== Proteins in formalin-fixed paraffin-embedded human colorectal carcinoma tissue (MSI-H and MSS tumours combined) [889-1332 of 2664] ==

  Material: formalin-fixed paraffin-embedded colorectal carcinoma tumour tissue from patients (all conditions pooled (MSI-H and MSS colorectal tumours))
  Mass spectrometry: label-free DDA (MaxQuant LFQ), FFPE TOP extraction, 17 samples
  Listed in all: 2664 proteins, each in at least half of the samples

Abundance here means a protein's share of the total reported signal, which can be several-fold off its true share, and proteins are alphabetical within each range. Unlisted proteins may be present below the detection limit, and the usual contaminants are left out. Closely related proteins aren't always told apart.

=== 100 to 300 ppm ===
symbol	description
A1BG	Alpha-1B-glycoprotein
ABCE1	ATP-binding cassette sub-family E member 1
ACADM	Medium-chain specific acyl-CoA dehydrogenase, mitochondrial
ACO1	Cytoplasmic aconitate hydratase
ACOT9	Acyl-coenzyme A thioesterase 9, mitochondrial
AHSA1	Activator of 90 kDa heat shock protein ATPase homolog 1
AIMP1	Aminoacyl tRNA synthase complex-interacting multifunctional protein 1
AK1	Adenylate kinase isoenzyme 1
AKR1C3/AKR1C1/AKR1C4	Aldo-keto reductase family 1 member C3
AKR7A2	Aflatoxin B1 aldehyde reductase member 2
ALDOC	Fructose-bisphosphate aldolase C
AP1G1	AP-1 complex subunit gamma-1
AP2M1	AP-2 complex subunit mu
APEH	Acylamino-acid-releasing enzyme
APOA2	Apolipoprotein A-II
APOA4	Apolipoprotein A-IV
APOE	Apolipoprotein E
APOH	Beta-2-glycoprotein 1
ASAH1	Acid ceramidase
ASPH	Aspartyl/asparaginyl beta-hydroxylase
ATAD3A	ATPase family AAA domain-containing protein 3A
ATP5F1D	ATP synthase F(1) complex subunit delta, mitochondrial
ATP5IF1	ATPase inhibitor, mitochondrial
ATP5ME	ATP synthase F(0) complex subunit e, mitochondrial
ATP5MG	ATP synthase F(0) complex subunit g, mitochondrial
BOLA2	BolA-like protein 2
BPNT1	3'(2'),5'-bisphosphate nucleotidase 1
BUB3	Mitotic checkpoint protein BUB3
C1QBP	Complement component 1 Q subcomponent-binding protein, mitochondrial
C4BPA	C4b-binding protein alpha chain
C9	Complement component C9
CAPZA1	F-actin-capping protein subunit alpha-1
CAST	Calpastatin
CBX3	Chromobox protein homolog 3
CDH1	Cadherin-1
CDK1	Cyclin-dependent kinase 1
CES2	Cocaine esterase
CLC	Galectin-10
CLTB	Clathrin light chain B
CMA1	Chymase
CMPK1	UMP-CMP kinase
CNN2	Calponin-2
CNN3	Calponin-3
CNP	2',3'-cyclic-nucleotide 3'-phosphodiesterase
COMT	Catechol O-methyltransferase
COX7A2	Cytochrome c oxidase subunit 7A2, mitochondrial
CRYAB	Alpha-crystallin B chain
CTSC	Dipeptidyl peptidase 1
CTSS	Cathepsin S
CTSZ	Cathepsin Z
CYB5A	Cytochrome b5
CYBB	NADPH oxidase 2
CYRIB	CYFIP-related Rac1 interactor B
DCTN2	Dynactin subunit 2
DCXR	L-xylulose reductase
DDAH2	Putative hydrolase DDAH2
DIABLO	Diablo IAP-binding mitochondrial protein
DNAJB1	DnaJ homolog subfamily B member 1
DTYMK	Thymidylate kinase
DYNLL2/DYNLL1	Dynein light chain 2, cytoplasmic
EDF1	Endothelial differentiation-related factor 1
EFTUD2	116 kDa U5 small nuclear ribonucleoprotein component
EHD1	EH domain-containing protein 1
EHD4	EH domain-containing protein 4
EIF3D	Eukaryotic translation initiation factor 3 subunit D
EIF3G	Eukaryotic translation initiation factor 3 subunit G
EIF3L	Eukaryotic translation initiation factor 3 subunit L
ENO2/ENO3	Gamma-enolase
EPCAM	Epithelial cell adhesion molecule
EPHX1	Epoxide hydrolase 1
ERAP1	Endoplasmic reticulum aminopeptidase 1
ETF1	Eukaryotic peptide chain release factor subunit 1
F2	Prothrombin
FBL	rRNA 2'-O-methyltransferase fibrillarin
FKBP3	Peptidyl-prolyl cis-trans isomerase FKBP3
GALE	UDP-glucose 4-epimerase
GDI1	Rab GDP dissociation inhibitor alpha
GGH	Gamma-glutamyl hydrolase
GLRX3	Glutaredoxin-3
GNG12	Guanine nucleotide-binding protein G(I)/G(S)/G(O) subunit gamma-12
GNG5	Guanine nucleotide-binding protein G(I)/G(S)/G(O) subunit gamma-5
GORASP2	Golgi reassembly-stacking protein 2
GRB2	Growth factor receptor-bound protein 2
GRHPR	Glyoxylate reductase/hydroxypyruvate reductase
GRPEL1	GrpE protein homolog 1, mitochondrial
GTF2I	General transcription factor II-I
HCLS1	Hematopoietic lineage cell-specific protein
HEXB	Beta-hexosaminidase subunit beta
HIBADH	3-hydroxyisobutyrate dehydrogenase, mitochondrial
HMGCS2	Hydroxymethylglutaryl-CoA synthase, mitochondrial
HNRNPUL1	Heterogeneous nuclear ribonucleoprotein U-like protein 1
HSD17B12	Very-long-chain 3-oxoacyl-CoA reductase
IARS2	Isoleucine--tRNA ligase, mitochondrial
IQGAP2	Ras GTPase-activating-like protein IQGAP2
ITGAM	Integrin alpha-M
IVD	Isovaleryl-CoA dehydrogenase, mitochondrial
KPNA3	Importin subunit alpha-4
LAMB1	Laminin subunit beta-1
LAMP2	Lysosome-associated membrane glycoprotein 2
LARS1	Leucine--tRNA ligase, cytoplasmic
LBR	Delta(14)-sterol reductase LBR
LETM1	Mitochondrial proton/calcium exchanger protein
LGALS9	Galectin-9
LIMS1	LIM and senescent cell antigen-like-containing domain protein 1
LMAN1	Protein ERGIC-53
LMO7	LIM domain only protein 7
LRP1	Prolow-density lipoprotein receptor-related protein 1
LRRC47	Leucine-rich repeat-containing protein 47
LTBP1	Latent-transforming growth factor beta-binding protein 1
LUC7L2	Putative RNA-binding protein Luc7-like 2
LYPLA1	Acyl-protein thioesterase 1
MAGOHB	Protein mago nashi homolog 2
MAOA	Amine oxidase [flavin-containing] A
MARS1	Methionine--tRNA ligase, cytoplasmic
MAT2B	Methionine adenosyltransferase 2 subunit beta
MCCC2	Methylcrotonoyl-CoA carboxylase beta chain, mitochondrial
MIPEP	Mitochondrial intermediate peptidase
MLEC	Malectin
MX1	Interferon-induced GTP-binding protein Mx1
NACA	Nascent polypeptide-associated complex subunit alpha
NAGK	N-acetyl-D-glucosamine kinase
NDUFA9	NADH dehydrogenase [ubiquinone] 1 alpha subcomplex subunit 9, mitochondrial
NDUFS3	NADH dehydrogenase [ubiquinone] iron-sulfur protein 3, mitochondrial
NHERF1	Na(+)/H(+) exchange regulatory cofactor NHE-RF1
NIT2	Omega-amidase NIT2
NOP56	Nucleolar protein 56
NSFL1C	NSFL1 cofactor p47
NUDC	Nuclear migration protein nudC
OCIAD2	OCIA domain-containing protein 2
OLA1	Obg-like ATPase 1
OLFM4	Olfactomedin-4
OPA1	Dynamin-like GTPase OPA1, mitochondrial
ORM1	Alpha-1-acid glycoprotein 1
PABPN1	Polyadenylate-binding protein 2
PAPSS2	Bifunctional 3'-phosphoadenosine 5'-phosphosulfate synthase 2
PCBD1	Pterin-4-alpha-carbinolamine dehydratase
PDHB	Pyruvate dehydrogenase E1 component subunit beta, mitochondrial
PDLIM3	PDZ and LIM domain protein 3
PICALM	Phosphatidylinositol-binding clathrin assembly protein
PKP2	Plakophilin-2
PMPCA	Mitochondrial-processing peptidase subunit alpha
PMPCB	Mitochondrial-processing peptidase subunit beta
POR	NADPH--cytochrome P450 reductase
PPA2	Inorganic pyrophosphatase 2, mitochondrial
PPP1R7	Protein phosphatase 1 regulatory subunit 7
PRKAR1A	cAMP-dependent protein kinase type I-alpha regulatory subunit
PRPH	Peripherin
PSMD1	26S proteasome non-ATPase regulatory subunit 1
PSMD5	26S proteasome non-ATPase regulatory subunit 5
PSMD6	26S proteasome non-ATPase regulatory subunit 6
PSMD8	26S proteasome non-ATPase regulatory subunit 8
PSPC1	Paraspeckle component 1
PTPRC	Receptor-type tyrosine-protein phosphatase C
PYCARD	Apoptosis-associated speck-like protein containing a CARD
RAB11FIP1	Rab11 family-interacting protein 1
RANBP1	Ran-specific GTPase-activating protein
RCC2	Protein RCC2
RDX	Radixin
RHOG	Rho-related GTP-binding protein RhoG
RNASE2	Non-secretory ribonuclease
RNF213	E3 ubiquitin-protein ligase RNF213
RPL37A	Large ribosomal subunit protein eL43
RPL38	Large ribosomal subunit protein eL38
RRAS	Ras-related protein R-Ras
RSU1	Ras suppressor protein 1
SCARB2	Lysosome membrane protein 2
SDHB	Succinate dehydrogenase [ubiquinone] iron-sulfur subunit, mitochondrial
SEC61B	Protein transport protein Sec61 subunit beta
SEPTIN11	Septin-11
SERPINB5	Serpin B5
SERPINB9	Serpin B9
SERPINF1	Pigment epithelium-derived factor
SERPING1	Plasma protease C1 inhibitor
SF3A1	Splicing factor 3A subunit 1
SH3GLB1	Endophilin-B1
SLC25A13	Electrogenic aspartate/glutamate antiporter SLC25A13, mitochondrial
SLC3A2	Amino acid transporter heavy chain SLC3A2
SMTN	Smoothelin
SNRNP70	U1 small nuclear ribonucleoprotein 70 kDa
SNRPA	U1 small nuclear ribonucleoprotein A
SNRPA1	U2 small nuclear ribonucleoprotein A'
SNRPB2	U2 small nuclear ribonucleoprotein B''
SNU13	NHP2-like protein 1
SNX2	Sorting nexin-2
SORBS1	Sorbin and SH3 domain-containing protein 1
SPCS2	Signal peptidase complex subunit 2
SRP14	Signal recognition particle 14 kDa protein
SRP9	Signal recognition particle 9 kDa protein
SRRM2	Serine/arginine repetitive matrix protein 2
SRRT	Serrate RNA effector molecule homolog
SRSF7	Serine/arginine-rich splicing factor 7
SRSF9	Serine/arginine-rich splicing factor 9
SSR4	Translocon-associated protein subunit delta
STOML2	Stomatin-like protein 2, mitochondrial
STT3B	Dolichyl-diphosphooligosaccharide--protein glycosyltransferase subunit STT3B
SUMO2	Small ubiquitin-related modifier 2
TAF15	TATA-binding protein-associated factor 2N
TMED10	Transmembrane emp24 domain-containing protein 10
TMED7	Transmembrane emp24 domain-containing protein 7
TMED9	Transmembrane emp24 domain-containing protein 9
TMX1	Thioredoxin-related transmembrane protein 1
TNPO1	Transportin-1
TOMM70	Mitochondrial import receptor subunit TOM70
TOP1	DNA topoisomerase 1
TPD52	Tumor protein D52
TRNT1	CCA tRNA nucleotidyltransferase 1, mitochondrial
TTR	Transthyretin
TWF2	Twinfilin-2
TXNDC17	Thioredoxin domain-containing protein 17
U2AF1/U2AF1L4	Splicing factor U2AF 35 kDa subunit
U2AF2	Splicing factor U2AF 65 kDa subunit
UBE2I	SUMO-conjugating enzyme UBC9
UBXN1	UBX domain-containing protein 1
UGGT1	UDP-glucose:glycoprotein glucosyltransferase 1
UPF1	Regulator of nonsense transcripts 1
UQCRH	Cytochrome b-c1 complex subunit 6, mitochondrial
USO1	General vesicular transport factor p115
VDAC3	Non-selective voltage-gated ion channel VDAC3
VPS29	Vacuolar protein sorting-associated protein 29
VWA1	von Willebrand factor A domain-containing protein 1
XPO1	Exportin-1
YARS1	Tyrosine--tRNA ligase, cytoplasmic

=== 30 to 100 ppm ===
symbol	protein
ACIN1	Apoptotic chromatin condensation inducer in the nucleus
ACOT1/ACOT2	Acyl-coenzyme A thioesterase 1
ACOT7	Cytosolic acyl coenzyme A thioester hydrolase
ACOX1	Peroxisomal acyl-coenzyme A oxidase 1
ACTR1A	Alpha-centractin
ADD1	Alpha-adducin
ADH1B	All-trans-retinol dehydrogenase [NAD(+)] ADH1B
AFG3L2	Mitochondrial inner membrane m-AAA protease component AFG3L2
ALDH6A1	Methylmalonate-semialdehyde/malonate-semialdehyde dehydrogenase [acylating], mitochondrial
AMBP	Protein AMBP
AMPD3	AMP deaminase 3
AP1B1	AP-1 complex subunit beta-1
AP3B1	AP-3 complex subunit beta-1
APOB	Apolipoprotein B-100
APOD	Apolipoprotein D
APOL2	Apolipoprotein L2
ARL6IP5	PRA1 family protein 3
ARPC1A	Actin-related protein 2/3 complex subunit 1A
ATL3	Atlastin-3
ATP5PF	ATP synthase peripheral stalk subunit F6, mitochondrial
ATP6V1E1	V-type proton ATPase subunit E 1
AZGP1	Zinc-alpha-2-glycoprotein
BAG2	BAG family molecular chaperone regulator 2
BLVRA	Biliverdin reductase A
BPI	Bactericidal permeability-increasing protein
BSG	Basigin
BZW2	eIF5-mimic protein 1
CACYBP	Calcyclin-binding protein
CAMK2D	Calcium/calmodulin-dependent protein kinase type II subunit delta
CAPRIN1	Caprin-1
CD14	Monocyte differentiation antigen CD14
CD55	Complement decay-accelerating factor
CD9	CD9 antigen
CDC5L	Cell division cycle 5-like protein
CHCHD2/CHCHD2P9	Coiled-coil-helix-coiled-coil-helix domain-containing protein 2
CISD1	CDGSH iron-sulfur domain-containing protein 1
CMBL	Carboxymethylenebutenolidase homolog
CNBP	CCHC-type zinc finger nucleic acid binding protein
CNPY2	Protein canopy homolog 2
COL15A1	Collagen alpha-1(XV) chain
COPS4	COP9 signalosome complex subunit 4
CORO7	Coronin-7
CPA3	Mast cell carboxypeptidase A
CPT2	Carnitine O-palmitoyltransferase 2, mitochondrial
CRIP1	Cysteine-rich protein 1
CSDE1	Cold shock domain-containing protein E1
CTBP2	C-terminal-binding protein 2
CYB5B	Cytochrome b5 type B
DCTPP1	dCTP pyrophosphatase 1
DDX6	Probable ATP-dependent RNA helicase DDX6
DEK	Protein DEK
DHRS7	Dehydrogenase/reductase SDR family member 7
DNAJB11	DnaJ homolog subfamily B member 11
DNM1L	Dynamin-1-like protein
DPEP1	Dipeptidase 1
DPP4	Dipeptidyl peptidase 4
DPT	Dermatopontin
DUT	Deoxyuridine 5'-triphosphate nucleotidohydrolase, mitochondrial
ECI1	Enoyl-CoA delta isomerase 1, mitochondrial
EIF1/EIF1B	Eukaryotic translation initiation factor 1
EIF1AX	Eukaryotic translation initiation factor 1A, X-chromosomal
EIF3J	Eukaryotic translation initiation factor 3 subunit J
EIF4G2	Eukaryotic translation initiation factor 4 gamma 2
EIF5	Eukaryotic translation initiation factor 5
EMD	Emerin
EML2	Echinoderm microtubule-associated protein-like 2
F13A1	Coagulation factor XIII A chain
FBLN5	Fibulin-5
FDPS	Farnesyl pyrophosphate synthase
FKBP1A	Peptidyl-prolyl cis-trans isomerase FKBP1A
FKBP9	Peptidyl-prolyl cis-trans isomerase FKBP9
FLII	Protein flightless-1 homolog
GALK1	Galactokinase
GATD3	Glutamine amidotransferase-like class 1 domain-containing protein 3, mitochondrial
GCA	Grancalcin
GLRX	Glutaredoxin-1
GMFG	Glia maturation factor gamma
GMPPB	Mannose-1-phosphate guanylyltransferase catalytic subunit beta
GNA11	Guanine nucleotide-binding protein subunit alpha-11
GNAS	Guanine nucleotide-binding protein G(s) subunit alpha isoforms short
GPA33	Cell surface A33 antigen
GPRC5A	Retinoic acid-induced protein 3
GPX4	Phospholipid hydroperoxide glutathione peroxidase GPX4
GSPT1	Eukaryotic peptide chain release factor GTP-binding subunit ERF3A
GUSB	Beta-glucuronidase
GYG1	Glycogenin-1
HEXA	Beta-hexosaminidase subunit alpha
HK2	Hexokinase-2
HK3	Hexokinase-3
HNRNPDL	Heterogeneous nuclear ribonucleoprotein D-like
HPRT1	Hypoxanthine-guanine phosphoribosyltransferase
HSD17B11	Estradiol 17-beta-dehydrogenase 11
IGHG4	Immunoglobulin heavy constant gamma 4
IGKV3D-11/IGKV3-11	Immunoglobulin kappa variable 3D-11
IGKV4-1	Immunoglobulin kappa variable 4-1
IPO7	Importin-7
ITGA2	Integrin alpha-2
ITGA5	Integrin alpha-5
KTN1	Kinectin
LAMA4	Laminin subunit alpha-4
LARP1	La-related protein 1
LSP1	Lymphocyte-specific protein 1
M6PR	Cation-dependent mannose-6-phosphate receptor
MACROH2A2	Core histone macro-H2A.2
MANF	Mesencephalic astrocyte-derived neurotrophic factor
MCM2	DNA replication licensing factor MCM2
MCM3	DNA replication licensing factor MCM3
MCM6	DNA replication licensing factor MCM6
MGST1	Microsomal glutathione S-transferase 1
MMP9	Matrix metalloproteinase-9
MOGS	Mannosyl-oligosaccharide glucosidase
MRPL12	Large ribosomal subunit protein bL12m
MTAP	S-methyl-5'-thioadenosine phosphorylase
MTPN	Myotrophin
MXRA5	Matrix-remodeling-associated protein 5
MXRA7	Matrix-remodeling-associated protein 7
MYDGF	Myeloid-derived growth factor
NAPA	Alpha-soluble NSF attachment protein
NASP	Nuclear autoantigenic sperm protein
NCBP2AS2	Protein NCBP2AS2
NDRG1	Protein NDRG1
NDUFA13	NADH dehydrogenase [ubiquinone] 1 alpha subcomplex subunit 13
NDUFA4	Cytochrome c oxidase subunit NDUFA4
NDUFA5	NADH dehydrogenase [ubiquinone] 1 alpha subcomplex subunit 5
NDUFV1	NADH dehydrogenase [ubiquinone] flavoprotein 1, mitochondrial
NME3	Nucleoside diphosphate kinase 3
NMT1	Glycylpeptide N-tetradecanoyltransferase 1
NQO1	NAD(P)H dehydrogenase [quinone] 1
NSUN2	RNA cytosine C(5)-methyltransferase NSUN2
NUCB1	Nucleobindin-1
NUCKS1	Nuclear ubiquitous casein and cyclin-dependent kinase substrate 1
NUDT21	Cleavage and polyadenylation specificity factor subunit 5
NUP205	Nuclear pore complex protein Nup205
NUP93	Nuclear pore complex protein Nup93
OAT	Ornithine aminotransferase, mitochondrial
OXSR1	Serine/threonine-protein kinase OSR1
P0DOX2	Immunoglobulin alpha-2 heavy chain
PARP4	Protein mono-ADP-ribosyltransferase PARP4
PCCA	Propionyl-CoA carboxylase alpha chain, mitochondrial
PCCB	Propionyl-CoA carboxylase beta chain, mitochondrial
PCMT1	Protein-L-isoaspartate(D-aspartate) O-methyltransferase
PDCD5	Programmed cell death protein 5
PDCD6	Programmed cell death protein 6
PDLIM4	PDZ and LIM domain protein 4
PDXDC1	Pyridoxal-dependent decarboxylase domain-containing protein 1
PEPD	Xaa-Pro dipeptidase
PHGDH	D-3-phosphoglycerate dehydrogenase
PITRM1	Presequence protease, mitochondrial
PNPT1	Polyribonucleotide nucleotidyltransferase 1, mitochondrial
PPP1R2/PPP1R2B	Protein phosphatase inhibitor 2
PPP2CB	Serine/threonine-protein phosphatase 2A catalytic subunit beta isoform
PPP3CA	Protein phosphatase 3 catalytic subunit alpha
PRMT5	Protein arginine N-methyltransferase 5
PSMB6	Proteasome subunit beta type-6
PSMD12	26S proteasome non-ATPase regulatory subunit 12
PSME3	Proteasome activator complex subunit 3
PTPN6	Tyrosine-protein phosphatase non-receptor type 6
PUF60	Poly(U)-binding-splicing factor PUF60
PYGL	Glycogen phosphorylase, liver form
QDPR	Dihydropteridine reductase
RAB21	Ras-related protein Rab-21
RAC1/RAC3	Ras-related C3 botulinum toxin substrate 1
RALA	Ras-related protein Ral-A
RANGAP1	Ran GTPase-activating protein 1
RBM12	RNA-binding protein 12
RBM39	RNA-binding protein 39
RBM8A	RNA-binding protein 8A
RPS24	Small ribosomal subunit protein eS24
RPS6KA3	Ribosomal protein S6 kinase alpha-3
S100A13	Protein S100-A13
S100A14	Protein S100-A14
SACM1L	Phosphatidylinositol-3-phosphatase SAC1
SAFB	Scaffold attachment factor B1
SAMM50	Sorting and assembly machinery component 50 homolog
SCP2	Sterol carrier protein 2
SEC13	Protein SEC13 homolog
SERPINF2	Alpha-2-antiplasmin
SF3A3	Splicing factor 3A subunit 3
SHC1	SHC-transforming protein 1
SIAE	Sialate O-acetylesterase
SLIRP	SRA stem-loop-interacting RNA-binding protein, mitochondrial
SMARCA5	SWI/SNF-related matrix-associated actin-dependent regulator of chromatin subfamily A member 5
SNRPB/SNRPN	Small nuclear ribonucleoprotein-associated proteins B and B'
SNRPF	Small nuclear ribonucleoprotein F
SNRPG/SNRPGP15	Small nuclear ribonucleoprotein G
SOD3	Extracellular superoxide dismutase [Cu-Zn]
SRP68	Signal recognition particle subunit SRP68
SRP72	Signal recognition particle subunit SRP72
SRPRB	Signal recognition particle receptor subunit beta
SSR1	Translocon-associated protein subunit alpha
STRAP	Serine-threonine kinase receptor-associated protein
STX7	Syntaxin-7
SUGT1	Protein SGT1 homolog
SUPT16H	FACT complex subunit SPT16
TAP1	Antigen peptide transporter 1
TAP2	Antigen peptide transporter 2
TARDBP	TAR DNA-binding protein 43
TBL2	Transducin beta-like protein 2
TCEA1	Transcription elongation factor A protein 1
TECR	Very-long-chain enoyl-CoA reductase
THRAP3	Thyroid hormone receptor-associated protein 3
TKFC	Triokinase/FMN cyclase
TMEM33	Transmembrane protein 33
TMEM43	Transmembrane protein 43
TPP2	Tripeptidyl-peptidase 2
TRIM25	E3 ubiquitin/ISG15 ligase TRIM25
TSFM	Elongation factor Ts, mitochondrial
TSTD1	Thiosulfate:glutathione sulfurtransferase
TUBB3	Tubulin beta-3 chain
TWF1	Twinfilin-1
TXNRD1	Thioredoxin reductase 1, cytoplasmic
UBA2	SUMO-activating enzyme subunit 2
UBE2D3/UBE2D2	Ubiquitin-conjugating enzyme E2 D3
UBE2K	Ubiquitin-conjugating enzyme E2 K
UBR4	E3 ubiquitin-protein ligase UBR4
UCHL3	Ubiquitin carboxyl-terminal hydrolase isozyme L3
UFL1	E3 UFM1-protein ligase 1
UQCRQ	Cytochrome b-c1 complex subunit 8
USP7	Ubiquitin carboxyl-terminal hydrolase 7
VAMP3/VAMP2	Vesicle-associated membrane protein 3
VPS26A	Vacuolar protein sorting-associated protein 26A
XPNPEP1	Xaa-Pro aminopeptidase 1